Serpin 28F (Spn28F), Drosophila melanogaster [Q9VLQ7]

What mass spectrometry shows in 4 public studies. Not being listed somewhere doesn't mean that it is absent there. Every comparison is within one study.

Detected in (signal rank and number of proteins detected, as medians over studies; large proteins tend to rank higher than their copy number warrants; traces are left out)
* whole body: no. 74 of 4300 (2 studies, 66 to 81)
* testis: no. 2100 of 5700 (1 study)

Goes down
* P. entomophila infection (6 h) vs uninfected [dissected guts of adult male Drosophila melanogaster]: 3.4-fold (n=5)
* P. entomophila infection (16 h) vs uninfected [dissected guts of adult male Drosophila melanogaster]: 3.2-fold (n=5)
* P. entomophila infection (16 h) vs uninfected [dissected guts of adult female Drosophila melanogaster]: quantified only in female uninfected (n=5)